Felis catus PEA15 (Astrocytic phosphoprotein PEA-15) [A0ABI7WXR1]

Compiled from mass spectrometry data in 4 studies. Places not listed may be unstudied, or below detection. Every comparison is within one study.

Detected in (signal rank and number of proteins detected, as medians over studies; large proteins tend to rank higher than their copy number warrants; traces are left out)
- brain	no. 270 of 1300 (1 study)
- connective tissue	no. 900 of 1800 (1 study)
- renal medulla	no. 1100 of 2400 (1 study)
- oocytes	no. 1700 of 3200 (1 study)